Title: Apolipoprotein A-I (APOA1), Bos taurus

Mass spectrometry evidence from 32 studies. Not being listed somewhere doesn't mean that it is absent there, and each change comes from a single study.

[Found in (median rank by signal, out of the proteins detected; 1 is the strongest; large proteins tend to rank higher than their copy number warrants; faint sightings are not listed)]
* vitreous humor	no. 4 of 1200 (1 study)
* blood serum	no. 5 of 400 (1 study)
* blood plasma	no. 4 of 220 (2 studies, 2 to 7)
* testis	no. 22 of 4400 (1 study)
* corpus luteum	no. 18 of 1700 (1 study)
* submandibular gland	no. 44 of 3100 (1 study)
* rumen wall	no. 19 of 560 (1 study)
* long bone	no. 14 of 90 (1 study)
* foodcrust	no. 27 of 230 (1 study)
* liver	no. 49 of 720 (1 study)
* embryo	no. 77 of 1700 (1 study)
* milk (Bos mutus with Bos taurus)	no. 40 of 410 (1 study)
* anterior pituitary	no. 130 of 3800 (1 study)
* milk	no. 48 of 400 (3 studies, 43 to 58)
* cottage cheese (microbial community with Bos taurus)	no. 75 of 700 (1 study)
* sour cream (microbial community with Bos taurus)	no. 58 of 400 (1 study)
* kidney	no. 220 of 5200 (1 study)
* yogurt (microbial community with Bos taurus)	no. 120 of 580 (1 study)
* arcuate nucleus	no. 380 of 4300 (1 study)
* skeletal muscle	no. 190 of 940 (1 study)
* rumen epithelium	no. 350 of 3000 (1 study)
* cerebral cortex	no. 230 of 1200 (1 study)
* kefir (microbial community with Bos taurus)	no. 150 of 390 (1 study)
* milk somatic cells	no. 290 of 1500 (1 study)
* cumulus cells	no. 370 of 2100 (1 study)
* Brie cheese (microbial community with Bos taurus)	no. 480 of 1400 (1 study)

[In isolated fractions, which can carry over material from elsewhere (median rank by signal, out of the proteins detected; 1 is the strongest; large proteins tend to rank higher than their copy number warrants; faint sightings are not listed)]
* blood serum, filter-retained particles	no. 4 of 1100 (1 study)
* vitreous humor, extracellular vesicles	no. 11 of 970 (1 study)
* fetal bovine serum, small extracellular vesicles	no. 13 of 800 (1 study)
* bone, guanidine HCl extract	no. 21 of 620 (1 study)
* bone, hydroxylamine extract	no. 21 of 410 (1 study)
* uterine fluid, extracellular vesicles	no. 44 of 1600 (2 studies, 10 to 78)
* ovarian medulla, decellularized extracellular matrix	no. 60 of 2200 (1 study)
* bone, hydroxylamine extract of residue	no. 24 of 290 (1 study)
* endometrium, decellularized extracellular matrix	no. 110 of 1900 (1 study)
* liver, membranes	no. 91 of 1000 (1 study)
* infant formula, extracellular vesicles	no. 66 of 480 (1 study)
* ovarian cortex, decellularized extracellular matrix	no. 150 of 1900 (1 study)
* oviduct, decellularized extracellular matrix	no. 200 of 2500 (1 study)
* heart, mitochondria	no. 340 of 3500 (1 study)
* rod outer segments, membranes	no. 550 of 2900 (1 study)

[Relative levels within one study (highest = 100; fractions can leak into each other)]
* ovarian medulla decellularized extracellular matrix 100, endometrium decellularized extracellular matrix 42, ovarian cortex decellularized extracellular matrix 31, oviduct decellularized extracellular matrix 21

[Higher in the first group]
* 5 days of high-intensity feed restriction vs before restriction [skimmed milk of mid-lactation Holstein cows]: 1.7× (n=8)

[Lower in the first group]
* estrous cycle day >18 vs day 13-17 (regression) [corpus luteum of German Fleckvieh dairy cows]: 3.2× (n=8)
* blastocyst vs 8-12 cell stage [pools of 4 in vivo-developed embryos from Holstein donor cows]: 2.4× (n=4)
* heat inactivation after EV depletion vs heat inactivation before EV depletion [small extracellular vesicles isolated by ultracentrifugation from foetal bovine serum]: 2.5× (n=3)

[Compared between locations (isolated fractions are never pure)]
* endometrium vs oviduct [Bos taurus decellularized extracellular matrix]: 1.9× higher (n=10)
* ovarian cortex vs ovarian medulla [Bos taurus decellularized extracellular matrix]: 3.2× lower (n=10)